## PSMD7 Proteasome 26S subunit, non-ATPase 7 in Chlorocebus sabaeus

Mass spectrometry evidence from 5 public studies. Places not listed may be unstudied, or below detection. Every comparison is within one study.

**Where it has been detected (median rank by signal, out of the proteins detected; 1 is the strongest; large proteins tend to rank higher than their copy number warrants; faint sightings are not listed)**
Vero E6 cells (Chlorocebus sabaeus with Severe acute respiratory syndrome coronavirus 2): no. 500 of 4300 (4 studies, 380 to 920)
COS-7 cells: no. 800 of 7900 (1 study)
Vero E6 cells: no. 770 of 5100 (2 studies, 410 to 1100)